**VAPB (Vesicle-associated membrane protein-associated protein B), Bos taurus**

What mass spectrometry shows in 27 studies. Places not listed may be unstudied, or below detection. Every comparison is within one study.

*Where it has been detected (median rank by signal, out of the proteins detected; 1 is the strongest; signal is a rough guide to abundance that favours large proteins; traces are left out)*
  4-6 cell embryo	no. 73 of 1600 (1 study)
  8-12 cell embryo	no. 88 of 1600 (1 study)
  embryo	no. 100 of 1700 (1 study)
  testis	no. 340 of 4400 (1 study)
  MDBK cells (Bos taurus with Caprine alphaherpesvirus 1)	no. 310 of 3100 (1 study)
  MDBK cells	no. 350 of 3100 (1 study)
  cumulus cells	no. 290 of 2100 (1 study)
  soft palate epithelial cells (Bos taurus with Foot-and-mouth disease virus)	no. 320 of 2400 (1 study)
  oocytes	no. 210 of 700 (2 studies, 170 to 250)
  anterior pituitary	no. 530 of 3800 (1 study)
  myoblasts	no. 620 of 4800 (1 study)
  kidney	no. 700 of 5200 (1 study)
  granulosa cells	no. 690 of 4100 (1 study)
  cerebral cortex	no. 410 of 1200 (1 study)
  blastocyst	no. 560 of 2200 (2 studies, 230 to 880)
  liver	no. 320 of 720 (1 study)
  arcuate nucleus	no. 820 of 4300 (1 study)
  skeletal muscle	no. 460 of 940 (1 study)
  longissimus thoracis muscle	no. 410 of 600 (1 study)
  endometrial epithelial cells	no. 700 of 1700 (1 study)
  rumen epithelium	no. 1100 of 3000 (1 study)
  corpus luteum	no. 890 of 1700 (1 study)
  sperm	no. 990 of 1700 (3 studies, 820 to 1100)
  submandibular gland	no. 1800 of 3100 (1 study)

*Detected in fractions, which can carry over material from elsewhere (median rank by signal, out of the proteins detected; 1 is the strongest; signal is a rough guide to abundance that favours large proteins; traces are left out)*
  rod outer segments, membranes	no. 450 of 2900 (1 study)
  heart, mitochondria	no. 560 of 3500 (1 study)

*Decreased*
  blastocyst vs 8-12 cell stage, in pools of 4 in vivo-developed embryos from Holstein donor cows: 2.1× (n=4)